# Mus musculus Atp5pb, ATP synthase peripheral stalk subunit b, mitochondrial (entries 1 to 277 of 554)

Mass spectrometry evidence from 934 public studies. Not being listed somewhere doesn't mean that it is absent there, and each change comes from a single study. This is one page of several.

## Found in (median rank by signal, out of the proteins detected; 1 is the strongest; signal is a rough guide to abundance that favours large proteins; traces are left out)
- gastric epithelial cells | no. 28 of 4400 (1 study)
- circle of Willis | no. 41 of 4000 (1 study)
- hippocampal CA pyramidal cell layer | no. 46 of 3800 (1 study)
- intestinal crypt (Paneth cell-enriched) | no. 28 of 1000 (1 study)
- kidney tubules | no. 70 of 6100 (2 studies, 52 to 87)
- intestinal smooth muscle | no. 31 of 960 (1 study)
- right ventricle | no. 74 of 4800 (4 studies, 50 to 94)
- intestinal villus | no. 36 of 1000 (1 study)
- dentate gyrus granule cell layer | no. 71 of 3700 (1 study)
- cardiomyocytes | no. 46 of 1600 (4 studies, 31 to 64)
- diaphragm | no. 95 of 6100 (1 study)
- left atrium | no. 90 of 5300 (2 studies, 44 to 140)
- brain endothelial cells | no. 82 of 4300 (5 studies, 60 to 160)
- left ventricle | no. 85 of 4600 (7 studies, 42 to 250)
- right atrium | no. 98 of 5500 (2 studies, 57 to 140)
- heart infarct border zone | no. 73 of 2900 (1 study)
- heart left ventricle | no. 69 of 2500 (8 studies, middle half 64 to 100)
- kidney | no. 100 of 4600 (27 studies, middle half 77 to 190)
- intestinal epithelial cells | no. 130 of 7300 (1 study)
- tendon | no. 92 of 3600 (1 study)
- heart | no. 92 of 3400 (38 studies, middle half 55 to 110)
- cortical cultures | no. 110 of 4200 (1 study)
- bone marrow inflammatory monocytes | no. 140 of 6700 (1 study)
- muscle-tendon junction | no. 100 of 3400 (1 study)
- soleus muscle | no. 93 of 2700 (9 studies, middle half 76 to 170)
- tibialis anterior muscle | no. 78 of 1900 (4 studies, 33 to 130)
- extensor digitorum longus muscle | no. 110 of 3400 (2 studies, 96 to 120)
- primary neurons | no. 130 of 5000 (2 studies, 29 to 240)
- glomeruli | no. 200 of 9700 (1 study)
- Purkinje cells | no. 100 of 2600 (1 study)
- cortical cultures (Mus musculus with Human alphaherpesvirus 1) | no. 130 of 4100 (1 study)
- kidney (Mus musculus with Mouse kidney parvovirus) | no. 97 of 2100 (1 study)
- small intestine epithelium | no. 140 of 4200 (2 studies)
- quadriceps muscle | no. 120 of 3100 (3 studies, 110 to 130)
- forebrain excitatory neurons | no. 150 of 4700 (1 study)
- colon epithelium (Mus musculus with Citrobacter rodentium) | no. 170 of 6300 (1 study)
- hepatocytes | no. 130 of 3600 (6 studies, 49 to 1200)
- rectus femoris muscle | no. 120 of 2700 (1 study)
- cerebellum | no. 140 of 3600 (11 studies, middle half 130 to 260)
- hippocampal neurons | no. 200 of 7300 (2 studies, 170 to 240)
- Hoxb8-derived neutrophils | no. 150 of 3900 (1 study)
- cortex | no. 140 of 3400 (4 studies, 140 to 260)
- gastrocnemius muscle | no. 120 of 2300 (8 studies, middle half 82 to 140)
- bone marrow-derived dendritic cells (Mus musculus with Murine coronavirus) | no. 130 of 2600 (1 study)
- skeletal muscle fibers | no. 98 of 1500 (3 studies, 69 to 100)
- medial prefrontal cortex | no. 130 of 2400 (1 study)
- glomerulus | no. 170 of 4200 (5 studies, 7 to 1200)
- striatum | no. 180 of 4700 (11 studies, middle half 150 to 270)
- alveolar macrophages | no. 170 of 4000 (1 study)
- dorsal root ganglion | no. 240 of 7900 (3 studies, 130 to 290)
- aortic root | no. 130 of 2400 (1 study)
- brainstem | no. 160 of 3300 (1 study)
- osteoclasts | no. 170 of 3400 (1 study)
- hematopoietic progenitor cells | no. 230 of 6600 (1 study)
- stomach | no. 250 of 7700 (3 studies, 160 to 280)
- marginal zone B cells | no. 200 of 4900 (1 study)
- splenic marginal zone B cells | no. 200 of 4900 (1 study)
- gonadal white adipocytes | no. 260 of 7600 (1 study)
- colon epithelial cells | no. 200 of 4700 (5 studies, 73 to 860)
- Hoxb8 progenitor cells | no. 210 of 4800 (1 study)
- skeletal muscle | no. 170 of 3000 (18 studies, middle half 110 to 210)
- muscle | no. 140 of 2200 (2 studies)
- mixed forebrain culture | no. 180 of 3300 (1 study)
- fetal liver HSPCs | no. 190 of 3800 (1 study)
- frontal cortex | no. 200 of 4200 (3 studies, 140 to 540)
- C2C12 myotubes | no. 190 of 3700 (4 studies, 160 to 210)
- brain | no. 210 of 4400 (43 studies, middle half 140 to 310)
- olfactory bulb | no. 190 of 3600 (3 studies, 110 to 260)
- cultured hippocampal neurons | no. 220 of 4400 (1 study)
- cone photoreceptors | no. 110 of 1100 (1 study)
- spinal cord macrophages | no. 310 of 8400 (1 study)
- hippocampus | no. 220 of 4100 (48 studies, middle half 160 to 370)
- spinal cord | no. 190 of 3300 (6 studies, 150 to 460)
- triceps brachii muscle | no. 150 of 2000 (1 study)
- reprogrammed hepatocytes | no. 210 of 3800 (1 study)
- cortico-hippocampal neurons | no. 220 of 3800 (1 study)
- tenocytes | no. 280 of 6200 (1 study)
- Y1 cells | no. 210 of 3400 (1 study)
- proximal colon | no. 280 of 5900 (1 study)
- kidney glomerulus | no. 340 of 8800 (1 study)
- GT1-7 cells | no. 230 of 3700 (1 study)
- corpus callosum | no. 270 of 5100 (2 studies, 260 to 280)
- ventral tegmental area | no. 220 of 3200 (1 study)
- primary myoblasts | no. 280 of 5000 (2 studies, 190 to 370)
- colon (Mus musculus with Citrobacter rodentium) | no. 270 of 4700 (1 study)
- pancreas | no. 330 of 7000 (3 studies, 300 to 470)
- liver | no. 260 of 4300 (95 studies, middle half 180 to 340)
- granulosa cells | no. 230 of 3200 (1 study)
- thalamus | no. 300 of 5200 (2 studies, 230 to 360)
- EpH4 cells | no. 180 of 1800 (1 study)
- neuroblastoma tumor | no. 380 of 8200 (2 studies, 280 to 470)
- hypothalamus | no. 260 of 3900 (9 studies, middle half 200 to 300)
- neural retina | no. 330 of 6200 (2 studies, 300 to 360)
- cerebral cortex | no. 280 of 4400 (16 studies, middle half 180 to 470)
- distal colon | no. 320 of 6000 (1 study)
- C2C12 cells | no. 330 of 6100 (2 studies, 320 to 340)
- cortical neurons | no. 300 of 4900 (9 studies, middle half 180 to 700)
- motor cortex | no. 190 of 2100 (1 study)
- jejunum | no. 290 of 4500 (4 studies, 220 to 640)
- cardiac outflow tract | no. 340 of 6200 (1 study)
- embryonic cerebral cortex | no. 340 of 6200 (2 studies, 310 to 370)
- prefrontal cortex | no. 330 of 5600 (4 studies, 220 to 450)
- large intestine | no. 380 of 7300 (1 study)
- bone marrow-derived dendritic cells | no. 240 of 2900 (2 studies, 120 to 360)
- kidney cortex | no. 180 of 1700 (2 studies, 130 to 240)
- thymus | no. 400 of 7800 (3 studies, 290 to 680)
- cecum | no. 290 of 4200 (1 study)
- adipose tissue | no. 360 of 6500 (1 study)
- inhibitory forebrain neurons | no. 280 of 3800 (1 study)
- sciatic nerve | no. 360 of 6400 (5 studies, 310 to 690)
- spinal cord stem cell cultures | no. 320 of 4900 (1 study)
- sperm | no. 300 of 4200 (3 studies, 110 to 420)
- small intestine | no. 360 of 6000 (2 studies, 330 to 380)
- hematopoietic stem cells | no. 320 of 4900 (2 studies, 220 to 430)
- dentate gyrus | no. 280 of 3800 (2 studies, 160 to 410)
- ear dermis | no. 200 of 2000 (1 study)
- small cell lung cancer cells | no. 360 of 5700 (1 study)
- pancreatic islets | no. 350 of 5500 (7 studies, 210 to 530)
- MEF cells | no. 340 of 5100 (1 study)
- Neuro-2a cells | no. 340 of 5200 (4 studies, 200 to 530)
- back skin dermis | no. 210 of 1900 (1 study)
- flexor digitorum brevis muscle | no. 200 of 1700 (1 study)
- retina | no. 280 of 3000 (16 studies, middle half 170 to 340)
- submandibular gland | no. 310 of 3900 (1 study)
- CD4+ T cells | no. 400 of 6100 (9 studies, middle half 330 to 570)
- ventral mesencephalon | no. 200 of 1500 (1 study)
- colon | no. 310 of 3400 (11 studies, middle half 260 to 350)
- splenic red pulp macrophages | no. 420 of 6400 (1 study)
- intestinal juice | no. 100 of 360 (1 study)
- B16-F10 cells | no. 460 of 7400 (1 study)
- spinal cord neural stem cells | no. 390 of 5400 (1 study)
- gonadal adipose tissue | no. 430 of 6400 (1 study)
- spleen B cells | no. 410 of 5900 (2 studies, 370 to 450)
- J774A.1 cells | no. 300 of 3200 (2 studies, 160 to 440)
- ovary | no. 450 of 6900 (2 studies, 250 to 650)
- KP-1 cells | no. 330 of 3600 (1 study)
- peritoneal mast cells | no. 380 of 4700 (1 study)
- forebrain | no. 380 of 4700 (2 studies, 210 to 540)
- suprachiasmatic nucleus | no. 210 of 1500 (1 study)
- cortical GFP-negative cells | no. 350 of 3900 (2 studies, 330 to 370)
- brown adipose tissue | no. 370 of 4300 (11 studies, middle half 330 to 430)
- MutuDC cells | no. 450 of 6400 (1 study)
- embryonic heart ventricle | no. 130 of 500 (1 study)
- colon enterocytes | no. 220 of 1500 (1 study)
- hippocampal slice culture | no. 240 of 1800 (1 study)
- intestine | no. 440 of 6000 (4 studies, 260 to 940)
- J774A.1 cells (Mus musculus with Mycobacterium smegmatis) | no. 120 of 430 (1 study)
- gastruloids | no. 420 of 5000 (1 study)
- blastocyst | no. 380 of 4200 (5 studies, 120 to 980)
- microglia | no. 440 of 5600 (10 studies, middle half 290 to 530)
- astrocytes | no. 500 of 6800 (2 studies, 190 to 800)
- epididymal white adipose tissue | no. 420 of 4800 (5 studies, 260 to 540)
- LM3 cells | no. 460 of 5800 (1 study)
- testis | no. 470 of 5900 (7 studies, 290 to 890)
- primary hepatocytes | no. 430 of 4900 (2 studies, 160 to 690)
- spleen | no. 530 of 7500 (9 studies, middle half 400 to 790)
- cultured microglia | no. 520 of 7000 (1 study)
- thoracic aorta | no. 550 of 7900 (1 study)
- cancer-associated fibroblasts | no. 460 of 5500 (1 study)
- BMA3.1A7 cells | no. 460 of 5500 (1 study)
- intestinal crypts | no. 380 of 3800 (2 studies, 250 to 520)
- peritoneal exudate cells | no. 440 of 4700 (1 study)
- immortalized macrophages | no. 370 of 3400 (2 studies, 200 to 550)
- germinal vesicle oocytes | no. 390 of 3800 (2 studies, 370 to 410)
- blood progenitor cells | no. 590 of 8300 (1 study)
- Paneth cells | no. 440 of 4600 (1 study)
- blood basophils | no. 400 of 3700 (1 study)
- nucleus accumbens | no. 270 of 1700 (4 studies, 170 to 320)
- medial forebrain bundle | no. 250 of 1500 (1 study)
- liver-recruited macrophages | no. 450 of 4600 (1 study)
- superior mesenteric artery | no. 330 of 2400 (1 study)
- intestinal organoids | no. 450 of 4600 (3 studies, 240 to 490)
- Th17 cells | no. 460 of 4600 (2 studies, 450 to 460)
- caudate putamen | no. 260 of 1500 (1 study)
- RAW264.7 cells (Mus musculus with Streptococcus suis) | no. 360 of 2800 (1 study)
- colon absorptive progenitor cells | no. 280 of 1600 (1 study)
- paw skin | no. 570 of 6900 (2 studies, 510 to 640)
- colonic mucus | no. 270 of 1500 (1 study)
- Hoxb8-derived macrophages | no. 500 of 5100 (2 studies, 480 to 510)
- CD8+ T cells | no. 560 of 6500 (15 studies, middle half 430 to 740)
- induced regulatory T cells | no. 430 of 3800 (1 study)
- neural stem cells | no. 420 of 3600 (4 studies, 230 to 1000)
- subcutaneous white adipose tissue | no. 550 of 6100 (3 studies, 440 to 1300)
- Paneth cells (Mus musculus with Salmonella enterica) | no. 480 of 4600 (1 study)
- T-cell blasts | no. 460 of 4100 (1 study)
- back skin | no. 430 of 3600 (1 study)
- ileum | no. 440 of 3800 (2 studies, 400 to 480)
- aorta | no. 430 of 3600 (5 studies, 130 to 490)
- MIN6 cells | no. 540 of 5600 (2 studies, 230 to 850)
- hippocampal graft (Homo sapiens with Mus musculus) | no. 630 of 7600 (1 study)
- pulmonary artery smooth muscle cells | no. 340 of 2200 (1 study)
- hepatoma cells | no. 670 of 8600 (1 study)
- peritoneal macrophages | no. 590 of 6800 (1 study)
- macrophages | no. 540 of 5500 (2 studies, 290 to 790)
- KPK cells | no. 450 of 3700 (1 study)
- colon crypt stem cells | no. 300 of 1600 (1 study)
- abscess interface (Mus musculus with Staphylococcus aureus) | no. 360 of 2200 (1 study)
- mesangial cells | no. 450 of 3500 (1 study)
- B cells | no. 600 of 6000 (3 studies, 190 to 1200)
- lymph node fibroblastic reticular cells | no. 400 of 2800 (1 study)
- spermatocytes | no. 640 of 7000 (1 study)
- monocytic MDSCs | no. 340 of 1900 (1 study)
- subcutaneous adipose tissue | no. 610 of 6200 (2 studies, 180 to 1000)
- embryonic stem cells | no. 550 of 4900 (26 studies, middle half 470 to 850)
- preosteoclasts | no. 580 of 5600 (1 study)
- spermatogonia | no. 610 of 5900 (2 studies, 500 to 730)
- fibroblasts | no. 630 of 6400 (2 studies, 580 to 680)
- lens fiber cells | no. 380 of 2300 (1 study)
- leukemia stem cells | no. 640 of 6100 (2 studies, 400 to 880)
- natural killer cells | no. 560 of 4600 (2 studies, 410 to 700)
- Pfa1 embryonic fibroblasts | no. 360 of 1900 (1 study)
- NIH-3T3 cells | no. 580 of 4900 (7 studies, 320 to 2900)
- pancreatic cancer cells | no. 700 of 7100 (1 study)
- Pfa1 cells | no. 530 of 4100 (1 study)
- forepaw | no. 490 of 3500 (1 study)
- naive CD8+ T cells | no. 580 of 4700 (2 studies, 340 to 820)
- metaphase II oocytes | no. 340 of 1600 (1 study)
- oocytes and preimplantation embryos | no. 430 of 2600 (1 study)
- embryonic fibroblasts | no. 590 of 4800 (26 studies, middle half 370 to 900)
- bone marrow monocytes | no. 540 of 4100 (1 study)
- RIL-175 cells | no. 380 of 1900 (1 study)
- bone marrow | no. 440 of 2600 (5 studies, 350 to 670)
- calvarial osteoblasts | no. 600 of 4800 (1 study)
- mini-oocytes | no. 670 of 6000 (1 study)
- liver sinusoidal endothelial cells | no. 700 of 6500 (1 study)
- Hoxb8-FL cells | no. 440 of 2600 (1 study)
- activated T cells | no. 420 of 2300 (1 study)
- glomerular endothelial cells | no. 550 of 4000 (1 study)
- nucleus pulposus | no. 570 of 4300 (1 study)
- B16 cells | no. 650 of 5600 (1 study)
- lung | no. 640 of 5400 (20 studies, middle half 450 to 1100)
- prostate | no. 490 of 3100 (2 studies, 440 to 540)
- IMG microglial cells | no. 780 of 7700 (2 studies, 760 to 790)
- sublingual gland | no. 550 of 3900 (1 study)
- lymph node T cells | no. 740 of 7000 (1 study)
- bone marrow-derived macrophages | no. 530 of 3500 (12 studies, middle half 380 to 710)
- lung tumor | no. 630 of 5000 (2 studies, 520 to 740)
- neural progenitor cells | no. 570 of 4000 (2 studies, 490 to 640)
- calvaria | no. 610 of 4600 (1 study)
- AML cells | no. 680 of 5600 (1 study)
- late 2-cell embryo | no. 660 of 5200 (2 studies, 530 to 790)
- bone marrow-derived macrophages (Mus musculus with Mycobacterium avium) | no. 420 of 2100 (1 study)
- Ba/F3 cells | no. 640 of 4900 (3 studies, 440 to 650)
- activated B cells | no. 820 of 7800 (2 studies, 730 to 900)
- BV-2 cells | no. 720 of 6000 (5 studies, 340 to 970)
- cardiac endothelial cells | no. 430 of 2100 (1 study)
- trachea | no. 330 of 1300 (1 study)
- tail tendon | no. 460 of 2300 (1 study)
- visceral adipose tissue | no. 760 of 6300 (2 studies, 200 to 1300)
- late 1-cell embryo | no. 690 of 5200 (2 studies, 590 to 790)
- head | no. 720 of 5800 (1 study)
- reticulocytes | no. 430 of 2000 (1 study)
- Th2 cells | no. 810 of 7200 (2 studies, 410 to 1200)
- cortical thymic epithelial cells | no. 520 of 2900 (1 study)
- AML12 cells | no. 610 of 4100 (3 studies, 480 to 730)
- muscle stem cells | no. 740 of 5900 (2 studies, 360 to 1100)
- bone marrow pro/pre-B cells | no. 630 of 4200 (1 study)
- embryo | no. 720 of 5400 (2 studies, 710 to 720)
- skin | no. 500 of 2600 (4 studies, 320 to 680)
- CLU177 cells | no. 630 of 4100 (1 study)
- mIMCD-3 cells | no. 710 of 5100 (2 studies, 660 to 760)
- MII oocytes | no. 720 of 5200 (3 studies, 550 to 990)
- LLC cells | no. 750 of 5500 (1 study)
- lacrimal gland | no. 390 of 1500 (1 study)
- retinal progenitor cells | no. 700 of 4700 (1 study)
- Hepa 1-6 cells | no. 900 of 7800 (1 study)
- oocytes | no. 460 of 2000 (8 studies, middle half 310 to 830)
- cortical projection neurons | no. 390 of 1400 (1 study)
- bEnd.3 cells | no. 760 of 5300 (2 studies, 550 to 980)
- cytotoxic T cells | no. 850 of 6600 (5 studies, 660 to 1100)
- alveolar type 2 cells | no. 640 of 3700 (1 study)
- γδT17 cells | no. 820 of 6100 (1 study)
- forearm bone | no. 840 of 6400 (1 study)
- lens | no. 590 of 3100 (2 studies, 510 to 660)
- pancreatic epithelial cells | no. 790 of 5400 (1 study)
- liver endothelial cells | no. 690 of 4100 (1 study)
- pelvis | no. 850 of 6100 (1 study)